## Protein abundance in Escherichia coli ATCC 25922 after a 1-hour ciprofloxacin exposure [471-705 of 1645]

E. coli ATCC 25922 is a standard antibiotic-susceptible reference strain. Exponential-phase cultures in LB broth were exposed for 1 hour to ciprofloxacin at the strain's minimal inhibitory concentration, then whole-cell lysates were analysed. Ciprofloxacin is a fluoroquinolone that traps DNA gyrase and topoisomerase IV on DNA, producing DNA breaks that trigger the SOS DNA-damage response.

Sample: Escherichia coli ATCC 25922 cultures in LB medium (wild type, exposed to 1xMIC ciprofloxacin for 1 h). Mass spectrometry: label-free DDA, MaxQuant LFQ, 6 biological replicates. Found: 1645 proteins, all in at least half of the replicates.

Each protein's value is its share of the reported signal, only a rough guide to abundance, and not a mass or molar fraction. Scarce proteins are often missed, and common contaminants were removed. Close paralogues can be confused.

gene name	name	abundance (ppm)	found in
mioC	FMN-binding protein MioC	260	6/6
iscU	Fe-S cluster assembly scaffold IscU	260	6/6
FAZ83_08960	S-(Hydroxymethyl)glutathione dehydrogenase	260	6/6
speE	Polyamine aminopropyltransferase	260	6/6
pyrF	Orotidine-5-phosphate decarboxylase	260	6/6
nemA	N-ethylmaleimide reductase	250	6/6
FAZ83_10915	Glycerol-3-phosphate dehydrogenase	250	6/6
yebG	DNA damage-inducible protein YebG	250	6/6
FAZ83_01465	Pseudouridine-5-phosphate glycosidase	250	6/6
ompW	Outer membrane protein OmpW	250	6/6
hybC	Hydrogenase 2 large subunit	250	6/6
FAZ83_16000	Ribosome-associated protein	250	6/6
FAZ83_12380	Lipid A export ATP-binding/permease MsbA	250	6/6
FAZ83_24295	YibL family ribosome-associated protein	250	6/6
coaBC	Bifunctional phosphopantothenoylcysteine decarboxylase/phosphopantothenate--cysteine ligase CoaBC	240	6/6
wzzB	LPS O-antigen chain length determinant protein WzzB	240	6/6
treB	PTS trehalose transporter subunit IIBC	240	6/6
FAZ83_05910	6-phospho-beta-glucosidase	240	6/6
bcsB	Cellulose biosynthesis cyclic di-GMP-binding regulatory protein BcsB	240	6/6
lpxA	Acyl-ACP--UDP-N-acetylglucosamine O-acyltransferase	240	6/6
FAZ83_12205	ABC transporter ATP-binding protein	240	6/6
moeA	Molybdopterin molybdotransferase MoeA	230	6/6
damX	Cell division protein DamX	230	6/6
pstS	Phosphate ABC transporter substrate-binding protein PstS	230	6/6
ompR	Two-component system response regulator OmpR	230	6/6
pepP	Xaa-Pro aminopeptidase	230	6/6
FAZ83_21835	YihA family ribosome biogenesis GTP-binding protein	230	6/6
aroB	3-dehydroquinate synthase	230	6/6
rimP	Ribosome maturation factor RimP	230	6/6
fadD	Long-chain-fatty-acid--CoA ligase FadD	230	6/6
hisG	ATP phosphoribosyltransferase	230	6/6
FAZ83_16595	Uridine kinase	230	6/6
FAZ83_09655	Class I fumarate hydratase	230	6/6
eco	Serine protease inhibitor ecotin	220	6/6
rdgC	Recombination-associated protein RdgC	220	6/6
FAZ83_19340	dUTP diphosphatase	220	6/6
erpA	Iron-sulfur cluster insertion protein ErpA	220	6/6
FAZ83_20160	DUF2498 family protein	220	6/6
nadC	Carboxylating nicotinate-nucleotide diphosphorylase	220	6/6
map	Type I methionyl aminopeptidase	220	6/6
hinT	Purine nucleoside phosphoramidase	220	6/6
ydfG	Bifunctional NADP-dependent 3-hydroxy acid dehydrogenase/3-hydroxypropionate dehydrogenase YdfG	220	6/6
yihI	Der GTPase-activating protein YihI	220	6/6
nanA	N-acetylneuraminate lyase	220	6/6
hslV	ATP-dependent protease subunit HslV	220	6/6
FAZ83_23450	YncE family protein	220	6/6
chuS	Hematinate-forming heme oxygenase ChuS	220	6/6
slyB	Outer membrane lipoprotein SlyB	210	6/6
rimM	Ribosome maturation factor RimM	210	6/6
purR	HTH-type transcriptional repressor PurR	210	6/6
hemX	Uroporphyrinogen-III C-methyltransferase	210	6/6
purU	Formyltetrahydrofolate deformylase	210	6/6
fdhE	Formate dehydrogenase accessory protein FdhE	210	6/6
FAZ83_00840	YfbU family protein	210	6/6
pntA	Re/Si-specific NAD(P)(+) transhydrogenase subunit alpha	210	6/6
bamB	Outer membrane protein assembly factor BamB	210	6/6
glpX	Class II fructose-bisphosphatase	210	6/6
FAZ83_16680	1-deoxy-D-xylulose-5-phosphate synthase	200	6/6
yfcD	NUDIX hydrolase YfcD	200	6/6
mtlD	Mannitol-1-phosphate 5-dehydrogenase	200	6/6
rraB	Ribonuclease E inhibitor RraB	200	6/6
prmA	50S ribosomal protein L11 methyltransferase	200	6/6
rlmKL	Bifunctional 23S rRNA (Guanine(2069)-N(7))-methyltransferase RlmK/23S rRNA (Guanine(2445)-N(2))-methyltransferase RlmL	200	6/6
mnmA	tRNA 2-thiouridine(34) synthase MnmA	200	6/6
FAZ83_06020	Oxidative stress defense protein	200	6/6
FAZ83_00600	DUF406 family protein	200	6/6
ppiA	Peptidylprolyl isomerase A	200	6/6
tldD	Metalloprotease TldD	200	6/6
nagD	Ribonucleotide monophosphatase NagD	200	6/6
FAZ83_11780	Bifunctional glyoxylate/hydroxypyruvate reductase B	200	6/6
FAZ83_03910	Alcohol dehydrogenase	200	6/6
clpA	ATP-dependent Clp protease ATP-binding subunit ClpA	200	6/6
FAZ83_05055	Oxidoreductase	200	6/6
FAZ83_23155	Methionyl-tRNA formyltransferase	200	6/6
priS	Hydroxylamine reductase	200	6/6
uvrD	DNA helicase II	200	6/6
ftsA	Cell division protein FtsA	200	6/6
narH	Nitrate reductase subunit beta	190	6/6
FAZ83_04055	Accessory factor UbiK family protein	190	6/6
rsuA	16S rRNA pseudouridine(516) synthase RsuA	190	6/6
FAZ83_02400	D-hexose-6-phosphate mutarotase	190	6/6
epmA	Elongation factor P--(R)-beta-lysine ligase	190	6/6
rluB	23S rRNA pseudouridine(2605) synthase RluB	190	6/6
FAZ83_03995	Antibiotic biosynthesis monooxygenase	190	6/6
FAZ83_22495	DUF1471 domain-containing protein	190	6/6
FAZ83_04550	Penicillin-binding protein activator	190	6/6
hemE	Uroporphyrinogen decarboxylase	190	6/6
mlaC	Phospholipid-binding protein MlaC	190	6/6
FAZ83_01350	DUF1414 domain-containing protein	190	6/6
pdxB	4-phosphoerythronate dehydrogenase PdxB	190	6/6
cmoA	Carboxy-S-adenosyl-L-methionine synthase CmoA	190	6/6
proC	Pyrroline-5-carboxylate reductase	190	6/6
trmJ	tRNA (Cytosine(32)/uridine(32)-2-O)-methyltransferase TrmJ	190	6/6
pcnB	Polynucleotide adenylyltransferase PcnB	190	6/6
gcvT	Glycine cleavage system aminomethyltransferase GcvT	190	6/6
tsaD	tRNA (Adenosine(37)-N6)-threonylcarbamoyltransferase complex transferase subunit TsaD	190	6/6
aroA	3-phosphoshikimate 1-carboxyvinyltransferase	190	6/6
proX	Glycine betaine/L-proline ABC transporter substrate-binding protein ProX	180	6/6
ydfZ	Putative selenium delivery protein YdfZ	180	6/6
oppA	Oligopeptide ABC transporter substrate-binding protein OppA	180	6/6
FAZ83_11125	Phosphoglycolate phosphatase	180	6/6
uspG	Universal stress protein UspG	180	6/6
hxpB	Hexitol phosphatase HxpB	180	6/6
pspA	Phage shock protein PspA	180	6/6
rsmA	16S rRNA (Adenine(1518)-N(6)/adenine(1519)-N(6))-dimethyltransferase RsmA	180	6/6
fldA	Flavodoxin FldA	180	6/6
ligA	NAD-dependent DNA ligase LigA	180	6/6
mukE	Chromosome partition protein MukE	180	6/6
FAZ83_12945	Methyl-accepting chemotaxis protein	180	6/6
galM	Galactose-1-epimerase	180	6/6
mdaB	NADPH:quinone oxidoreductase MdaB	180	6/6
yhbY	Ribosome assembly RNA-binding protein YhbY	170	6/6
uvrB	Excinuclease ABC subunit B	170	6/6
cnoX	Chaperedoxin	170	6/6
rlmG	23S rRNA (Guanine(1835)-N(2))-methyltransferase RlmG	170	6/6
maoP	Macrodomain Ori organization protein MaoP	170	6/6
fadL	Long-chain fatty acid transporter FadL	170	6/6
FAZ83_17915	Glucan biosynthesis protein	170	6/6
fnr	Fumarate/nitrate reduction transcriptional regulator Fnr	170	6/6
FAZ83_02475	NAD(P)H nitroreductase	170	6/6
FAZ83_08235	Ribonuclease III	170	6/6
mglB	Galactose/glucose ABC transporter substrate-binding protein MglB	170	6/6
corA	Magnesium/cobalt transporter CorA	170	6/6
rlmB	23S rRNA (Guanosine(2251)-2-O)-methyltransferase RlmB	170	6/6
relA	GTP diphosphokinase	170	6/6
phoP	Two-component system response regulator PhoP	170	6/6
glnQ	Glutamine ABC transporter ATP-binding protein GlnQ	170	6/6
dapB	4-hydroxy-tetrahydrodipicolinate reductase	170	6/6
sppA	Signal peptide peptidase SppA	170	6/6
FAZ83_06960	D-alanine--D-alanine ligase B	170	6/6
kdsB	3-deoxy-manno-octulosonate cytidylyltransferase	170	6/6
FAZ83_02195	PTS mannose transporter subunit IID	170	6/6
FAZ83_06705	RNA polymerase-binding transcription factor DksA	170	6/6
FAZ83_11610	Insulinase family protein	170	6/6
zntA	Zn(II)/Cd(II)/Pb(II) translocating P-type ATPase ZntA	160	6/6
FAZ83_11410	23S rRNA (Adenine(2030)-N(6))-methyltransferase RlmJ	160	6/6
rluD	23S rRNA pseudouridine(1911/1915/1917) synthase RluD	160	6/6
yraP	Divisome-associated lipoprotein YraP	160	6/6
folP	Dihydropteroate synthase	160	6/6
panB	3-methyl-2-oxobutanoate hydroxymethyltransferase	160	6/6
FAZ83_07400	Molybdopterin adenylyltransferase	160	6/6
nrdD	Anaerobic ribonucleoside-triphosphate reductase	160	6/6
emrA	Multidrug efflux MFS transporter periplasmic adaptor subunit EmrA	160	6/6
folA	Type 3 dihydrofolate reductase	160	6/6
FAZ83_19950	Transcription-repair coupling factor	160	6/6
potA	Spermidine/putrescine ABC transporter ATP-binding protein PotA	160	6/6
lepB	Signal peptidase I	160	6/6
murC	UDP-N-acetylmuramate--L-alanine ligase	150	6/6
mukF	Chromosome partition protein MukF	150	6/6
minE	Cell division topological specificity factor MinE	150	6/6
ribB	3,4-dihydroxy-2-butanone-4-phosphate synthase	150	6/6
FAZ83_01620	D-alanyl-D-alanine endopeptidase	150	6/6
ybiB	DNA-binding protein YbiB	150	6/6
FAZ83_14545	NAD(P)H-flavin reductase	150	6/6
speD	Adenosylmethionine decarboxylase	150	6/6
FAZ83_14730	Molecular chaperone	150	6/6
FAZ83_18820	Aminoacyl-tRNA hydrolase	150	6/6
FAZ83_11375	NAD(P)/FAD-dependent oxidoreductase	150	6/6
yaaA	Peroxide stress protein YaaA	150	6/6
FAZ83_17810	Cytochrome d ubiquinol oxidase subunit II	150	6/6
rsmH	16S rRNA (Cytosine(1402)-N(4))-methyltransferase RsmH	150	6/6
FAZ83_04035	Glutathionylspermidine synthase family protein	150	6/6
arnA	Bifunctional UDP-4-amino-4-deoxy-L-arabinose formyltransferase/UDP-glucuronic acid oxidase ArnA	150	6/6
mdoH	Glucans biosynthesis glucosyltransferase MdoH	150	6/6
folC	Bifunctional tetrahydrofolate synthase/dihydrofolate synthase	150	6/6
FAZ83_24120	dTMP kinase	150	6/6
rluC	23S rRNA pseudouridine(955/2504/2580) synthase RluC	150	6/6
hemC	Hydroxymethylbilane synthase	150	6/6
hfq	RNA chaperone Hfq	150	6/6
FAZ83_11380	Low-affinity inorganic phosphate transporter 1	150	6/6
FAZ83_13370	Sugar-phosphatase	140	6/6
sspB	ClpXP protease specificity-enhancing factor	140	6/6
murE	UDP-N-acetylmuramoyl-L-alanyl-D-glutamate--2,6-diaminopimelate ligase	140	6/6
mltA	Murein transglycosylase A	140	6/6
lptB	LPS export ABC transporter ATP-binding protein	140	6/6
FAZ83_11265	ABC transporter ATP-binding protein	140	6/6
FAZ83_18435	DUF2766 domain-containing protein	140	6/6
FAZ83_17125	YebC/PmpR family DNA-binding transcriptional regulator	140	6/6
ompC	Porin OmpC	140	6/6
nuoI	NADH-quinone oxidoreductase subunit NuoI	140	6/6
FAZ83_19380	Guanylate kinase	140	6/6
FAZ83_06185	DUF2884 family protein	140	6/6
emrR	Multidrug efflux transporter EmrAB transcriptional repressor EmrR	140	6/6
tolQ	Tol-Pal system protein TolQ	140	6/6
betB	Betaine-aldehyde dehydrogenase	140	6/6
pntB	Re/Si-specific NAD(P)(+) transhydrogenase subunit beta	140	6/6
grxC	Glutaredoxin 3	140	6/6
hmpA	NO-inducible flavohemoprotein	140	6/6
ppnN	Nucleotide 5-monophosphate nucleosidase	140	6/6
nudE	ADP compounds hydrolase NudE	140	6/6
trmA	tRNA (Uridine(54)-C5)-methyltransferase TrmA	140	6/6
cheA	Chemotaxis protein CheA	140	6/6
basR	Two-component system response regulator BasR	140	6/6
FAZ83_03890	Biopolymer transporter ExbB	140	6/6
rep	DNA helicase Rep	140	6/6
thyA	Thymidylate synthase	140	6/6
pepE	Dipeptidase PepE	140	6/6
mqo	Malate dehydrogenase (Quinone)	140	6/6
tdcG	L-serine ammonia-lyase	140	6/6
nikA	Nickel ABC transporter, nickel/metallophore periplasmic binding protein	140	6/6
FAZ83_09865	Oligoribonuclease	130	6/6
FAZ83_04365	LysR family transcriptional regulator	130	6/6
FAZ83_01625	D-lactate dehydrogenase	130	6/6
sohB	Protease SohB	130	6/6
gshA	Glutamate--cysteine ligase	130	6/6
cpsB	Mannose-1-phosphate guanyltransferase	130	5/6
uspE	Universal stress protein UspE	130	6/6
secF	Protein translocase subunit SecF	130	6/6
cpoB	Cell division protein CpoB	130	6/6
purL	Phosphoribosylformylglycinamidine synthase	130	6/6
pssA	CDP-diacylglycerol--serine O-phosphatidyltransferase	130	6/6
FAZ83_12930		130	6/6
FAZ83_20520	Bifunctional aspartate kinase/homoserine dehydrogenase II	130	6/6
proB	Glutamate 5-kinase	130	6/6
thrC	Threonine synthase	130	6/6
ttcA	tRNA 2-thiocytidine(32) synthetase TtcA	130	6/6
galK	Galactokinase	130	6/6
tcyJ	Cystine ABC transporter substrate-binding protein	130	6/6
pqiB	Intermembrane transport protein PqiB	130	6/6
queF	NADPH-dependent 7-cyano-7-deazaguanine reductase QueF	130	6/6
csrA	Carbon storage regulator CsrA	130	6/6
truB	tRNA pseudouridine(55) synthase TruB	130	6/6
FAZ83_01875	Two-component system response regulator	130	6/6
fkpB	FKBP-type peptidyl-prolyl cis-trans isomerase	130	6/6
FAZ83_02655	L-cystine transporter	130	6/6
pdxJ	Pyridoxine 5-phosphate synthase	130	6/6
ruvB	Holliday junction branch migration DNA helicase RuvB	130	6/6
fdx	ISC system 2Fe-2S type ferredoxin	130	6/6
hrpA	ATP-dependent RNA helicase HrpA	130	6/6
rfaF	ADP-heptose--LPS heptosyltransferase RfaF	130	6/6
queC	7-cyano-7-deazaguanine synthase QueC	120	6/6
ftsK	DNA translocase FtsK	120	6/6
pepT	Peptidase T	120	6/6
truD	tRNA pseudouridine(13) synthase TruD	120	6/6
cspB	Cold shock-like protein CspB	120	6/6